Protein content of unstimulated human cultured cells used for NOD2 signaling studies [1-288 of 4905]

This is the full proteome of unstimulated human cultured cells from a study of signaling by NOD2. NOD2 is an intracellular sensor of bacterial cell-wall fragments. It signals through the adaptor kinase RIPK2, which the E3 ligase XIAP ubiquitinates to switch on NF-κB and inflammatory gene expression. These cells are the untreated baseline for that pathway.

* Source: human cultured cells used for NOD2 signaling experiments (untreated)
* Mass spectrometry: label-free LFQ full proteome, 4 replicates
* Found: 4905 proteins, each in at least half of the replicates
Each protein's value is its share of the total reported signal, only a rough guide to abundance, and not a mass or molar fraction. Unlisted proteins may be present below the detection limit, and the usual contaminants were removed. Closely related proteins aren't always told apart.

rank,symbol,accession,protein,abundance (%)
1,ACTB,P60709,"Actin, cytoplasmic 1",3.5
2,CAP1,Q01518,Adenylyl cyclase-associated protein 1,2.9
3,HSP90AB1,P08238,Heat shock protein HSP 90-beta,1.8
4,ENO1,P06733,Alpha-enolase,1.5
5,HSPA8,P11142,Heat shock cognate 71 kDa protein,1.4
6,ALDOA,P04075,Fructose-bisphosphate aldolase A,1.3
7,H2BC18,Q5QNW6,Histone H2B type 2-F,1.3
8,EEF1A1/EEF1A1P5,P68104,Elongation factor 1-alpha 1,1.2
9,H4C1,P62805,Histone H4,0.95
10,TUBB,P07437,Tubulin beta chain,0.8
11,GAPDH,P04406,Glyceraldehyde-3-phosphate dehydrogenase,0.78
12,H2AC18/H2AC20,Q6FI13,Histone H2A type 2-A,0.72
13,PGK1,P00558,Phosphoglycerate kinase 1,0.72
14,TUBA1B,P68363,Tubulin alpha-1B chain,0.72
15,P4HB,P07237,Protein disulfide-isomerase,0.71
16,MYH9,P35579,Myosin-9,0.7
17,CA2,P00918,Carbonic anhydrase 2,0.67
18,PKM,P14618,Pyruvate kinase PKM,0.67
19,LDHA,P00338,L-lactate dehydrogenase A chain,0.59
20,HNRNPA2B1,P22626,Heterogeneous nuclear ribonucleoproteins A2/B1,0.59
21,HSPD1,P10809,"60 kDa heat shock protein, mitochondrial",0.58
22,LCP1,P13796,Plastin-2,0.56
23,EEF2,P13639,Elongation factor 2,0.54
24,NCL,P19338,Nucleolin,0.52
25,HSP90AA1,P07900,Heat shock protein HSP 90-alpha,0.51
26,FASN,P49327,Fatty acid synthase,0.51
27,PFN1,P07737,Profilin-1,0.5
28,MSN,P26038,Moesin,0.49
29,TPM3,P06753,Tropomyosin alpha-3 chain,0.48
30,H1-5,P16401,Histone H1.5,0.44
31,PPIA,P62937,Peptidyl-prolyl cis-trans isomerase A,0.43
32,CFL1,P23528,Cofilin-1,0.43
33,CALR,P27797,Calreticulin,0.39
34,ACTN4,O43707,Alpha-actinin-4,0.38
35,LGALS1,P09382,Galectin-1,0.37
36,PRKDC,P78527,DNA-dependent protein kinase catalytic subunit,0.37
37,NPM1,P06748,Nucleophosmin,0.37
38,HSPB1,P04792,Heat shock protein beta-1,0.36
39,HNRNPU,Q00839,Heterogeneous nuclear ribonucleoprotein U,0.35
40,HSPA9,P38646,"Stress-70 protein, mitochondrial",0.35
41,H3C15,Q71DI3,Histone H3.2,0.34
42,HSPA5,P11021,Endoplasmic reticulum chaperone BiP,0.34
43,CLTC,Q00610,Clathrin heavy chain 1,0.33
44,CANX,P27824,Calnexin,0.33
45,CORO1A,P31146,Coronin-1A,0.32
46,HSP90B1,P14625,Endoplasmin,0.32
47,YWHAE,P62258,14-3-3 protein epsilon,0.31
48,HNRNPK,P61978,Heterogeneous nuclear ribonucleoprotein K,0.31
49,GSN,P06396,Gelsolin,0.31
50,PDIA3,P30101,Protein disulfide-isomerase A3,0.3
51,LMNA,P02545,Prelamin-A/C,0.3
52,CLIC1,O00299,Chloride intracellular channel protein 1,0.29
53,TPI1,P60174,Triosephosphate isomerase,0.28
54,VIM,P08670,Vimentin,0.28
55,AHNAK,Q09666,Neuroblast differentiation-associated protein AHNAK,0.28
56,TLN1,Q9Y490,Talin-1,0.27
57,LMNB1,P20700,Lamin-B1,0.27
58,PRDX1,Q06830,Peroxiredoxin-1,0.27
59,ATP5F1B,P06576,"ATP synthase F(1) complex subunit beta, mitochondrial",0.26
60,HNRNPA1/HNRNPA1L2,P09651,Heterogeneous nuclear ribonucleoprotein A1,0.26
61,ATP5F1A,P25705,"ATP synthase F(1) complex subunit alpha, mitochondrial",0.26
62,RNH1,P13489,Ribonuclease inhibitor,0.25
63,H1-4,P10412,Histone H1.4,0.25
64,CCT8,P50990,T-complex protein 1 subunit theta,0.24
65,PGAM1,P18669,Phosphoglycerate mutase 1,0.24
66,TMSB4X,P62328,Thymosin beta-4,0.24
67,MDH2,P40926,"Malate dehydrogenase, mitochondrial",0.21
68,TKT,P29401,Transketolase,0.2
69,STIP1,P31948,Stress-induced-phosphoprotein 1,0.2
70,GPI,P06744,Glucose-6-phosphate isomerase,0.2
71,PGD,P52209,"6-phosphogluconate dehydrogenase, decarboxylating",0.19
72,CTPS1,P17812,CTP synthase 1,0.19
73,HNRNPC,P07910,Heterogeneous nuclear ribonucleoproteins C1/C2,0.19
74,S100A4,P26447,Protein S100-A4,0.19
75,PTMA,P06454,Prothymosin alpha,0.19
76,HNRNPH1,P31943,Heterogeneous nuclear ribonucleoprotein H,0.19
77,TCP1,P17987,T-complex protein 1 subunit alpha,0.18
78,TARS1,P26639,"Threonine--tRNA ligase 1, cytoplasmic",0.18
79,PHGDH,O43175,D-3-phosphoglycerate dehydrogenase,0.18
80,SLC25A5,P05141,ADP/ATP translocase 2,0.18
81,YWHAZ,P63104,14-3-3 protein zeta/delta,0.18
82,LRPPRC,P42704,"Leucine-rich PPR motif-containing protein, mitochondrial",0.18
83,ACTN1,P12814,Alpha-actinin-1,0.18
84,DHX9,Q08211,ATP-dependent RNA helicase A,0.17
85,CCT2,P78371,T-complex protein 1 subunit beta,0.17
86,HNRNPM,P52272,Heterogeneous nuclear ribonucleoprotein M,0.17
87,UBA1,P22314,Ubiquitin-like modifier-activating enzyme 1,0.17
88,IQGAP1,P46940,Ras GTPase-activating-like protein IQGAP1,0.17
89,TXN,P10599,Thioredoxin,0.17
90,ACTR3,P61158,Actin-related protein 3,0.17
91,CCT4,P50991,T-complex protein 1 subunit delta,0.16
92,ACLY,P53396,ATP-citrate synthase,0.16
93,DYNC1H1,Q14204,Cytoplasmic dynein 1 heavy chain 1,0.16
94,SYNCRIP,O60506,Heterogeneous nuclear ribonucleoprotein Q,0.16
95,RPS3A,P61247,Small ribosomal subunit protein eS1,0.16
96,RAN,P62826,GTP-binding nuclear protein Ran,0.16
97,EPRS1,P07814,Bifunctional glutamate/proline--tRNA ligase,0.16
98,EEF1G,P26641,Elongation factor 1-gamma,0.16
99,XRCC5,P13010,X-ray repair cross-complementing protein 5,0.16
100,MDH1,P40925,"Malate dehydrogenase, cytoplasmic",0.16
101,VCP,P55072,Transitional endoplasmic reticulum ATPase,0.16
102,TALDO1,P37837,Transaldolase,0.16
103,CCT5,P48643,T-complex protein 1 subunit epsilon,0.16
104,RPS27A,P62979,Ubiquitin-ribosomal protein eS31 fusion protein,0.16
105,TUBB4B,P68371,Tubulin beta-4B chain,0.16
106,HSPE1,P61604,"10 kDa heat shock protein, mitochondrial",0.16
107,EIF4A1,P60842,Eukaryotic initiation factor 4A-I,0.16
108,CCT3,P49368,T-complex protein 1 subunit gamma,0.16
109,LDHB,P07195,L-lactate dehydrogenase B chain,0.15
110,CCT6A,P40227,T-complex protein 1 subunit zeta,0.15
111,EEF1D,P29692,Elongation factor 1-delta,0.15
112,XRCC6,P12956,X-ray repair cross-complementing protein 6,0.15
113,HNRNPD,Q14103,Heterogeneous nuclear ribonucleoprotein D0,0.15
114,VARS1,P26640,Valine--tRNA ligase,0.15
115,RACK1,P63244,Small ribosomal subunit protein RACK1,0.15
116,NME2,P22392,Nucleoside diphosphate kinase B,0.14
117,RPS3,P23396,Small ribosomal subunit protein uS3,0.14
118,CSE1L,P55060,Exportin-2,0.14
119,KPNB1,Q14974,Importin subunit beta-1,0.14
120,RPN1,P04843,Dolichyl-diphosphooligosaccharide--protein glycosyltransferase subunit 1,0.14
121,GDI2,P50395,Rab GDP dissociation inhibitor beta,0.14
122,RPL7,P18124,Large ribosomal subunit protein uL30,0.14
123,WDR1,O75083,WD repeat-containing protein 1,0.14
124,RPS4X,P62701,"Small ribosomal subunit protein eS4, X isoform",0.14
125,RPS2,P15880,Small ribosomal subunit protein uS5,0.14
126,HSPH1,Q92598,Heat shock protein 105 kDa,0.14
127,PPP2R1A,P30153,Serine/threonine-protein phosphatase 2A 65 kDa regulatory subunit A alpha isoform,0.14
128,RPL7A,P62424,Large ribosomal subunit protein eL8,0.14
129,CAPZA1,P52907,F-actin-capping protein subunit alpha-1,0.13
130,RPL6,Q02878,Large ribosomal subunit protein eL6,0.13
131,TRIM28,Q13263,Transcription intermediary factor 1-beta,0.13
132,PCBP1,Q15365,Poly(rC)-binding protein 1,0.13
133,PARK7,Q99497,Parkinson disease protein 7,0.13
134,ARPC1B,O15143,Actin-related protein 2/3 complex subunit 1B,0.13
135,GANAB,Q14697,Neutral alpha-glucosidase AB,0.13
136,CAT,P04040,Catalase,0.13
137,VDAC1,P21796,Non-selective voltage-gated ion channel VDAC1,0.13
138,CALM2,E7EMB3,Calmodulin,0.13
139,HSPA4,P34932,Heat shock 70 kDa protein 4,0.12
140,RPL3,P39023,Large ribosomal subunit protein uL3,0.12
141,NNT,Q13423,"NAD(P) transhydrogenase, mitochondrial",0.12
142,PTBP1,P26599,Polypyrimidine tract-binding protein 1,0.12
143,DDX17,Q92841,Probable ATP-dependent RNA helicase DDX17,0.12
144,RPL4,P36578,Large ribosomal subunit protein uL4,0.12
145,CCT7,Q99832,T-complex protein 1 subunit eta,0.12
146,RPLP2,P05387,Large ribosomal subunit protein P2,0.12
147,GLO1,Q04760,Lactoylglutathione lyase,0.12
148,FSCN1,Q16658,Fascin,0.12
149,YBX1,P67809,Y-box-binding protein 1,0.11
150,RPLP0,P05388,Large ribosomal subunit protein uL10,0.11
151,RPL12,P30050,Large ribosomal subunit protein uL11,0.11
152,RPL15,P61313,Large ribosomal subunit protein eL15,0.11
153,RPL5,P46777,Large ribosomal subunit protein uL18,0.11
154,TAGLN2,P37802,Transgelin-2,0.11
155,IDH2,P48735,"Isocitrate dehydrogenase [NADP], mitochondrial",0.11
156,YWHAB,P31946,14-3-3 protein beta/alpha,0.11
157,CYRIB,Q9NUQ9,CYFIP-related Rac1 interactor B,0.11
158,HYOU1,Q9Y4L1,Hypoxia up-regulated protein 1,0.11
159,RPL10A,P62906,Large ribosomal subunit protein uL1,0.11
160,CAPZB,P47756,F-actin-capping protein subunit beta,0.11
161,HNRNPL,P14866,Heterogeneous nuclear ribonucleoprotein L,0.11
162,EIF5A/EIF5AL1,P63241,Eukaryotic translation initiation factor 5A-1,0.11
163,APEX1,P27695,DNA repair nuclease/redox regulator APEX1,0.11
164,ARHGDIB,P52566,Rho GDP-dissociation inhibitor 2,0.11
165,PARP1,P09874,Poly [ADP-ribose] polymerase 1,0.11
166,HSPA1B/HSPA1A,P0DMV9,Heat shock 70 kDa protein 1B,0.11
167,PNP,P00491,Purine nucleoside phosphorylase,0.11
168,NASP,P49321,Nuclear autoantigenic sperm protein,0.11
169,PRDX6,P30041,Peroxiredoxin-6,0.11
170,ZMPSTE24,O75844,CAAX prenyl protease 1 homolog,0.1
171,RPS19,P39019,Small ribosomal subunit protein eS19,0.1
172,RBBP7,Q16576,Histone-binding protein RBBP7,0.1
173,PA2G4,Q9UQ80,Proliferation-associated protein 2G4,0.1
174,AARS1,P49588,"Alanine--tRNA ligase, cytoplasmic",0.1
175,RPS9,P46781,Small ribosomal subunit protein uS4,0.1
176,S100A11,P31949,Protein S100-A11,0.1
177,ILF3,Q12906,Interleukin enhancer-binding factor 3,0.1
178,KHSRP,Q92945,Far upstream element-binding protein 2,0.1
179,ITGB2,P05107,Integrin beta-2,0.1
180,HADHA,P40939,"Trifunctional enzyme subunit alpha, mitochondrial",0.1
181,SERBP1,Q8NC51,SERPINE1 mRNA-binding protein 1,0.1
182,SFPQ,P23246,"Splicing factor, proline- and glutamine-rich",0.1
183,PRDX3,P30048,"Thioredoxin-dependent peroxide reductase, mitochondrial",0.1
184,RPS12,P25398,Small ribosomal subunit protein eS12,0.1
185,EIF3A,Q14152,Eukaryotic translation initiation factor 3 subunit A,0.099
186,PRDX2,P32119,Peroxiredoxin-2,0.099
187,PLEC,Q15149,Plectin,0.098
188,EEF1B2,P24534,Elongation factor 1-beta,0.098
189,MTHFD1,P11586,"C-1-tetrahydrofolate synthase, cytoplasmic",0.097
190,YARS1,P54577,"Tyrosine--tRNA ligase, cytoplasmic",0.097
191,MYL6,P60660,Myosin light polypeptide 6,0.097
192,HMGA1,P17096,High mobility group protein HMG-I/HMG-Y,0.096
193,TUFM,P49411,"Elongation factor Tu, mitochondrial",0.096
194,PDCD6IP,Q8WUM4,Programmed cell death 6-interacting protein,0.095
195,AK2,P54819,"Adenylate kinase 2, mitochondrial",0.094
196,BASP1,P80723,Brain acid soluble protein 1,0.093
197,RPL17,P18621,Large ribosomal subunit protein uL22,0.093
198,PYGL,P06737,"Glycogen phosphorylase, liver form",0.091
199,RPS18,P62269,Small ribosomal subunit protein uS13,0.09
200,ANXA1,P04083,Annexin A1,0.09
201,ANXA5,P08758,Annexin A5,0.09
202,PDIA6,Q15084,Protein disulfide-isomerase A6,0.09
203,SET,Q01105,Protein SET,0.09
204,RPSA,P08865,Small ribosomal subunit protein uS2,0.089
205,ANXA6,P08133,Annexin A6,0.089
206,SHMT2,P34897,"Serine hydroxymethyltransferase, mitochondrial",0.089
207,ARPC2,O15144,Actin-related protein 2/3 complex subunit 2,0.089
208,YWHAG,P61981,14-3-3 protein gamma,0.088
209,MACROH2A1,O75367,Core histone macro-H2A.1,0.087
210,MATR3,P43243,Matrin-3,0.086
211,EIF4G1,Q04637,Eukaryotic translation initiation factor 4 gamma 1,0.086
212,RPS8,P62241,Small ribosomal subunit protein eS8,0.085
213,RPS20,P60866,Small ribosomal subunit protein uS10,0.085
214,HMGB1/HMGB1P1,P09429,High mobility group protein B1,0.085
215,CAPG,P40121,Macrophage-capping protein,0.084
216,IMMT,Q16891,MICOS complex subunit MIC60,0.084
217,ACTR2,P61160,Actin-related protein 2,0.082
218,HNRNPA0,Q13151,Heterogeneous nuclear ribonucleoprotein A0,0.082
219,SDHA,P31040,"Succinate dehydrogenase [ubiquinone] flavoprotein subunit, mitochondrial",0.082
220,XPO1,O14980,Exportin-1,0.082
221,S100A6,P06703,Protein S100-A6,0.081
222,PRPF8,Q6P2Q9,Pre-mRNA-processing-splicing factor 8,0.081
223,RBBP4,Q09028,Histone-binding protein RBBP4,0.081
224,DDX39B,Q13838,Spliceosome RNA helicase DDX39B,0.08
225,PABPC1,P11940,Polyadenylate-binding protein 1,0.08
226,RPS5,P46782,Small ribosomal subunit protein uS7,0.08
227,MCM3,P25205,DNA replication licensing factor MCM3,0.08
228,SUB1,P53999,Activated RNA polymerase II transcriptional coactivator p15,0.079
229,IMPDH2,P12268,Inosine-5'-monophosphate dehydrogenase 2,0.079
230,VCL,P18206,Vinculin,0.077
231,SF3B1,O75533,Splicing factor 3B subunit 1,0.077
232,RPS13,P62277,Small ribosomal subunit protein uS15,0.076
233,AHCY,P23526,Adenosylhomocysteinase,0.076
234,GSTP1,P09211,Glutathione S-transferase P,0.076
235,EZR,P15311,Ezrin,0.076
236,SND1,Q7KZF4,Staphylococcal nuclease domain-containing protein 1,0.076
237,GNAI2,P04899,Guanine nucleotide-binding protein G(i) subunit alpha-2,0.075
238,KIFC1,Q9BW19,Kinesin-like protein KIFC1,0.075
239,COPA,P53621,Coatomer subunit alpha,0.075
240,MIF,P14174,Macrophage migration inhibitory factor,0.075
241,DARS1,P14868,"Aspartate--tRNA ligase, cytoplasmic",0.074
242,RPL11,P62913,Large ribosomal subunit protein uL5,0.073
243,PDIA4,P13667,Protein disulfide-isomerase A4,0.073
244,RPS10-NUDT3,S4R435,Small ribosomal subunit protein eS10,0.073
245,HNRNPA3,P51991,Heterogeneous nuclear ribonucleoprotein A3,0.072
246,MCM6,Q14566,DNA replication licensing factor MCM6,0.072
247,DDX5,P17844,Probable ATP-dependent RNA helicase DDX5,0.072
248,PPIB,P23284,Peptidyl-prolyl cis-trans isomerase B,0.072
249,RPLP1,P05386,Large ribosomal subunit protein P1,0.072
250,GNB1,P62873,Guanine nucleotide-binding protein G(I)/G(S)/G(T) subunit beta-1,0.072
251,RPL23A,P62750,Large ribosomal subunit protein uL23,0.072
252,RPL8,P62917,Large ribosomal subunit protein uL2,0.071
253,PLIN3,O60664,Perilipin-3,0.071
254,RPL13,P26373,Large ribosomal subunit protein eL13,0.071
255,NSF,P46459,Vesicle-fusing ATPase,0.071
256,RPL27A,P46776,Large ribosomal subunit protein uL15,0.071
257,SNRNP200,O75643,U5 small nuclear ribonucleoprotein 200 kDa helicase,0.071
258,ACADVL,P49748,"Very long-chain specific acyl-CoA dehydrogenase, mitochondrial",0.071
259,PSME1,Q06323,Proteasome activator complex subunit 1,0.071
260,S100A9,P06702,Protein S100-A9,0.07
261,ANP32A,P39687,Acidic leucine-rich nuclear phosphoprotein 32 family member A,0.07
262,PPT1,P50897,Palmitoyl-protein thioesterase 1,0.07
263,STMN1,P16949,Stathmin,0.069
264,RPS6,P62753,Small ribosomal subunit protein eS6,0.069
265,PEBP1,P30086,Phosphatidylethanolamine-binding protein 1,0.069
266,RCC2,Q9P258,Protein RCC2,0.069
267,ATP1A1,P05023,Sodium/potassium-transporting ATPase subunit alpha-1,0.068
268,GBE1,Q04446,"1,4-alpha-glucan-branching enzyme",0.067
269,SSB,P05455,Lupus La protein,0.067
270,RPS7,P62081,Small ribosomal subunit protein eS7,0.066
271,ARHGEF2,Q92974,Rho guanine nucleotide exchange factor 2,0.066
272,CYC1,P08574,"Cytochrome c1, heme protein, mitochondrial",0.066
273,HSD17B4,P51659,Peroxisomal multifunctional enzyme type 2,0.066
274,ACO2,Q99798,"Aconitate hydratase, mitochondrial",0.065
275,DDX21,Q9NR30,Nucleolar RNA helicase 2,0.065
276,PSMA5,P28066,Proteasome subunit alpha type-5,0.065
277,PYCARD,Q9ULZ3,Apoptosis-associated speck-like protein containing a CARD,0.064
278,RPS11,P62280,Small ribosomal subunit protein uS17,0.064
279,TPT1,P13693,Translationally-controlled tumor protein,0.064
280,GARS1,P41250,Glycine--tRNA ligase,0.063
281,RBMX,P38159,"RNA-binding motif protein, X chromosome",0.063
282,UQCRC1,P31930,"Cytochrome b-c1 complex subunit 1, mitochondrial",0.063
283,TPR,P12270,Nucleoprotein TPR,0.063
284,SPTAN1,Q13813,"Spectrin alpha chain, non-erythrocytic 1",0.063
285,RPS25,P62851,Small ribosomal subunit protein eS25,0.063
286,RPL19,P84098,Large ribosomal subunit protein eL19,0.062
287,MCM7,P33993,DNA replication licensing factor MCM7,0.062
288,NONO,Q15233,Non-POU domain-containing octamer-binding protein,0.062

The top of the list is typical of a whole cell: cytoskeletal actin and tubulin, glycolytic enzymes, chaperones, translation factors and histones. The leukocyte proteins plastin-2 (LCP1) and coronin-1A (CORO1A) rank highly, which fits a cell line of blood-cell origin.